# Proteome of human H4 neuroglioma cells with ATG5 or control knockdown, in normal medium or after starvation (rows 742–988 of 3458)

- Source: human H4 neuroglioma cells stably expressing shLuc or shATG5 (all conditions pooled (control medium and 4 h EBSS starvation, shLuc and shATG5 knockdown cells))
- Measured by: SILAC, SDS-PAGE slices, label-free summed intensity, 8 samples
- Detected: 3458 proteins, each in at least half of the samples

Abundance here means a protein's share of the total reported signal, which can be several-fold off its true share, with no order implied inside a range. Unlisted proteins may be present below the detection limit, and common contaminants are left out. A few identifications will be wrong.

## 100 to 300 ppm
symbol	protein_name
ABCD3	ATP-binding cassette sub-family D member 3
ABCE1	ATP-binding cassette sub-family E member 1
ABCF1	ATP-binding cassette sub-family F member 1
ACADVL	Very long-chain specific acyl-CoA dehydrogenase, mitochondrial
ACAT2	Acetyl-CoA acetyltransferase, cytosolic
ACOT13	Acyl-coenzyme A thioesterase 13
ACOT7	Cytosolic acyl coenzyme A thioester hydrolase
ACP1	Low molecular weight phosphotyrosine protein phosphatase
AGL	Glycogen debranching enzyme
AGPS	Alkyldihydroxyacetonephosphate synthase, peroxisomal
AHCYL1	S-adenosylhomocysteine hydrolase-like protein 1
AIMP2	Aminoacyl tRNA synthase complex-interacting multifunctional protein 2
AK1	Adenylate kinase isoenzyme 1
AKR1A1	Aldo-keto reductase family 1 member A1
AP2B1	AP-2 complex subunit beta
APMAP	Adipocyte plasma membrane-associated protein
ARF4	ADP-ribosylation factor 4
ARPC1B	Actin-related protein 2/3 complex subunit 1B
ARPC3	Actin-related protein 2/3 complex subunit 3
ASPH	Aspartyl/asparaginyl beta-hydroxylase
ATAD3A	ATPase family AAA domain-containing protein 3A
ATL3	Atlastin-3
ATP2B1	Plasma membrane calcium-transporting ATPase 1
ATP5F1D	ATP synthase F(1) complex subunit delta, mitochondrial
ATP5ME	ATP synthase F(0) complex subunit e, mitochondrial
ATP5MF	ATP synthase F(0) complex subunit f, mitochondrial
ATXN2L	Ataxin-2-like protein
BAG2	BAG family molecular chaperone regulator 2
BCAP31	B-cell receptor-associated protein 31
BLMH	Bleomycin hydrolase
BOLA2	BolA-like protein 2
BUB3	Mitotic checkpoint protein BUB3
CAPRIN1	Caprin-1
CAST	Calpastatin
CBR3	Carbonyl reductase [NADPH] 3
CCDC47	PAT complex subunit CCDC47
CD9	CD9 antigen
CDC37	Hsp90 co-chaperone Cdc37
CDK1	Cyclin-dependent kinase 1
CHCHD3	MICOS complex subunit MIC19
CKAP5	Cytoskeleton-associated protein 5
CKMT1A	Creatine kinase U-type, mitochondrial
CNBP	CCHC-type zinc finger nucleic acid binding protein
CNPY2	Canopy FGF signaling regulator 2
COMT	Catechol O-methyltransferase
COPE	Coatomer subunit epsilon
COPS2	COP9 signalosome complex subunit 2
COPS3	COP9 signalosome complex subunit 3
COPZ1	Coatomer subunit zeta-1
COX6C	Cytochrome c oxidase subunit 6C
CPNE3	Copine-3
CPSF6	Cleavage and polyadenylation specificity factor subunit 6
CPT1A	Carnitine O-palmitoyltransferase 1, liver isoform
CRABP2	Cellular retinoic acid-binding protein 2
CRYZ	Quinone oxidoreductase
CSNK2A1	Casein kinase II subunit alpha
CTSD	Cathepsin D
CUL4A	Cullin-4A
CUTA	Protein CutA
DAD1	Dolichyl-diphosphooligosaccharide--protein glycosyltransferase subunit DAD1
DCTN1	Dynactin subunit 1
DDX46	Probable ATP-dependent RNA helicase DDX46
DDX5	Probable ATP-dependent RNA helicase DDX5
DDX6	Probable ATP-dependent RNA helicase DDX6
DLAT	Dihydrolipoyllysine-residue acetyltransferase component of pyruvate dehydrogenase complex, mitochondrial
DNAJB1	DnaJ homolog subfamily B member 1
DNAJB11	DnaJ homolog subfamily B member 11
DNAJC7	DnaJ homolog subfamily C member 7
DNM2	Dynamin-2
DPYSL2	Dihydropyrimidinase-related protein 2
DRG1	Developmentally-regulated GTP-binding protein 1
DTYMK	Thymidylate kinase
DUT	Deoxyuridine 5'-triphosphate nucleotidohydrolase, mitochondrial
DYNC1LI1	Cytoplasmic dynein 1 light intermediate chain 1
DYNLL1	Dynein light chain 1, cytoplasmic
EDF1	Endothelial differentiation-related factor 1
EIF1AX/EIF1AY	Eukaryotic translation initiation factor 1A, X-chromosomal
EIF4A2	Eukaryotic initiation factor 4A-II
EIF5	Eukaryotic translation initiation factor 5
ELP1	Elongator complex protein 1
EML4	Echinoderm microtubule-associated protein-like 4
ERGIC1	Endoplasmic reticulum-Golgi intermediate compartment protein 1
ERP44	Endoplasmic reticulum resident protein 44
ESYT2	Extended synaptotagmin-2
EXOC2	Exocyst complex component 2
FAU	Ubiquitin-like FUBI-ribosomal protein eS30 fusion protein
FHL2	Four and a half LIM domains protein 2
FMC1	Protein FMC1 homolog
FUS	RNA-binding protein FUS
G3BP2	Ras GTPase-activating protein-binding protein 2
GEMIN5	Gem-associated protein 5
GET3	ATPase GET3
GGCT	Gamma-glutamylcyclotransferase
GLOD4	Glyoxalase domain-containing protein 4
GMFB	Glia maturation factor beta
GNPNAT1	Glucosamine 6-phosphate N-acetyltransferase
GPS1	COP9 signalosome complex subunit 1
GSPT1/GSPT2	Eukaryotic peptide chain release factor GTP-binding subunit ERF3A
H1-10	Histone H1.10
H2BC21/H2BC3/H2BC17/…	Histone H2B type 2-E
HADH	Hydroxyacyl-coenzyme A dehydrogenase, mitochondrial
HK2	Hexokinase-2
HMGB2	High mobility group protein B2
HNRNPA0	Heterogeneous nuclear ribonucleoprotein A0
HNRNPH3	Heterogeneous nuclear ribonucleoprotein H3
HNRNPR	Heterogeneous nuclear ribonucleoprotein R
HNRNPUL1	Heterogeneous nuclear ribonucleoprotein U-like protein 1
HSDL2	Hydroxysteroid dehydrogenase-like protein 2
IARS2	Isoleucine--tRNA ligase, mitochondrial
IKBIP	Inhibitor of nuclear factor kappa-B kinase-interacting protein
IPO4	Importin-4
KHDRBS1	KH domain-containing, RNA-binding, signal transduction-associated protein 1
KIDINS220	Kinase D-interacting substrate of 220 kDa
KPNA4	Importin subunit alpha-3
LAP3	Cytosol aminopeptidase
LASP1	LIM and SH3 domain protein 1
LETM1	Mitochondrial proton/calcium exchanger protein
LMAN1	Protein ERGIC-53
LMAN2	Vesicular integral-membrane protein VIP36
MANF	Mesencephalic astrocyte-derived neurotrophic factor
MAP7	Ensconsin
MAPK1	Mitogen-activated protein kinase 1
MAT2B	Methionine adenosyltransferase 2 subunit beta
MFF	Mitochondrial fission factor
MSH2	DNA mismatch repair protein Msh2
MSH6	DNA mismatch repair protein Msh6
MTHFD2	Bifunctional methylenetetrahydrofolate dehydrogenase/cyclohydrolase, mitochondrial
MTPN	Myotrophin
MYDGF	Myeloid-derived growth factor
MYO1C	Unconventional myosin-Ic
NAA50	N-alpha-acetyltransferase 50
NAXE	NAD(P)H-hydrate epimerase
NCBP1	Nuclear cap-binding protein subunit 1
NCEH1	Neutral cholesterol ester hydrolase 1
NDUFS2	NADH dehydrogenase [ubiquinone] iron-sulfur protein 2, mitochondrial
NDUFS3	NADH dehydrogenase [ubiquinone] iron-sulfur protein 3, mitochondrial
NEDD8	Ubiquitin-like protein NEDD8
NME1	Nucleoside diphosphate kinase A
NMT1	Glycylpeptide N-tetradecanoyltransferase 1
NPM3	Nucleoplasmin-3
NSF	Vesicle-fusing ATPase
NSFL1C	NSFL1 cofactor p47
NT5C2	Cytosolic purine 5'-nucleotidase
NUMA1	Nuclear mitotic apparatus protein 1
NUP205	Nuclear pore complex protein Nup205
NUP210	Nuclear pore membrane glycoprotein 210
OTUB1	Ubiquitin thioesterase OTUB1
PAFAH1B2	Platelet-activating factor acetylhydrolase IB subunit alpha2
PAFAH1B3	Platelet-activating factor acetylhydrolase IB subunit alpha1
PALLD	Palladin
PCYOX1	Prenylcysteine oxidase 1
PDCD10	Programmed cell death protein 10
PDCD5	Programmed cell death protein 5
PFDN2	Prefoldin subunit 2
PGRMC1	Membrane-associated progesterone receptor component 1
PGRMC2	Membrane-associated progesterone receptor component 2
PHPT1	14 kDa phosphohistidine phosphatase
PMPCA	Mitochondrial-processing peptidase subunit alpha
PNPT1	Polyribonucleotide nucleotidyltransferase 1, mitochondrial
PPP1CB	Serine/threonine-protein phosphatase PP1-beta catalytic subunit
PPP1R2/PPP1R2B	Protein phosphatase inhibitor 2
PPP1R7	Protein phosphatase 1 regulatory subunit 7
PPP2CA	Serine/threonine-protein phosphatase 2A catalytic subunit alpha isoform
PPP2R2A	Serine/threonine-protein phosphatase 2A 55 kDa regulatory subunit B alpha isoform
PRKACA	cAMP-dependent protein kinase catalytic subunit alpha
PRKAR2A	cAMP-dependent protein kinase type II-alpha regulatory subunit
PSAP	Prosaposin
PSMB7	Proteasome subunit beta type-7
PSME3	Proteasome activator complex subunit 3
PTMA	Prothymosin alpha
PTRH2	Peptidyl-tRNA hydrolase 2, mitochondrial
PUF60	Poly(U)-binding-splicing factor PUF60
RAB1B/RAB1C	Ras-related protein Rab-1B
RAB5C	Ras-related protein Rab-5C
RAD50	DNA repair protein RAD50
RANBP2	E3 SUMO-protein ligase RanBP2
RANGAP1	Ran GTPase-activating protein 1
RBBP4	Histone-binding protein RBBP4
RBM25	RNA-binding protein 25
RCC1	Regulator of chromosome condensation
RCN1	Reticulocalbin-1
RDH11	Retinol dehydrogenase 11
RPS29	Small ribosomal subunit protein uS14
RRM1	Ribonucleoside-diphosphate reductase large subunit
RTN3	Reticulon-3
SAE1	SUMO-activating enzyme subunit 1
SBDS	Ribosome maturation protein SBDS
SCP2	Sterol carrier protein 2
SEC23A	Protein transport protein Sec23A
SEC24C	Protein transport protein Sec24C
SEC61A1/SEC61A2	Protein transport protein Sec61 subunit alpha isoform 1
SEC61B	Protein transport protein Sec61 subunit beta
SEPTIN11	Septin-11
SF3A3	Splicing factor 3A subunit 3
SLC25A1	Tricarboxylate transport protein, mitochondrial
SLC2A3/SLC2A14	Solute carrier family 2, facilitated glucose transporter member 3
SLC38A1	Sodium-coupled neutral amino acid symporter 1
SLC38A2	Sodium-coupled neutral amino acid symporter 2
SLIRP	SRA stem-loop-interacting RNA-binding protein, mitochondrial
SMS	Spermine synthase
SNRPA1	U2 small nuclear ribonucleoprotein A'
SNX6	Sorting nexin-6
SNX9	Sorting nexin-9
SOD2	Superoxide dismutase [Mn], mitochondrial
SORD	Sorbitol dehydrogenase
SPR	Sepiapterin reductase
SQSTM1	Sequestosome-1
SRP54	Signal recognition particle subunit SRP54
SRP68	Signal recognition particle subunit SRP68
SRP72	Signal recognition particle subunit SRP72
SRRT	Serrate RNA effector molecule homolog
SSR1	Translocon-associated protein subunit alpha
SSRP1	FACT complex subunit SSRP1
STAT3	Signal transducer and activator of transcription 3
STMN1	Stathmin
SUMO2	Small ubiquitin-related modifier 2
TARDBP	TAR DNA-binding protein 43
TCEA1	Transcription elongation factor A protein 1
TCERG1	Transcription elongation regulator 1
TCOF1	Treacle protein
TECR	Very-long-chain enoyl-CoA reductase
THOP1	Thimet oligopeptidase
TMCO1	Calcium load-activated calcium channel
TMED9	Transmembrane emp24 domain-containing protein 9
TMEM43	Transmembrane protein 43
TMX1	Thioredoxin-related transmembrane protein 1
TOMM22	Mitochondrial import receptor subunit TOM22 homolog
TOMM40	Mitochondrial import receptor subunit TOM40 homolog
TOP1	DNA topoisomerase 1
TPM2	Tropomyosin 2
TRIM25	E3 ubiquitin/ISG15 ligase TRIM25
TTLL12	Tubulin--tyrosine ligase-like protein 12
TUBB6	Tubulin beta-6 chain
TWF1	Twinfilin-1
TXNL1	Thioredoxin-like protein 1
UBA2	SUMO-activating enzyme subunit 2
UBAP2L	Ubiquitin-associated protein 2-like
UBE2K	Ubiquitin-conjugating enzyme E2 K
UBE2M	NEDD8-conjugating enzyme Ubc12
UBE2V2	Ubiquitin-conjugating enzyme E2 variant 2
UGGT1	UDP-glucose:glycoprotein glucosyltransferase 1
UMPS	Uridine 5'-monophosphate synthase
UNC45A	Protein unc-45 homolog A
VPS26A	Vacuolar protein sorting-associated protein 26A
VPS29	Vacuolar protein sorting-associated protein 29
XPOT	Exportin-T
ZC3HAV1	Zinc finger CCCH-type antiviral protein 1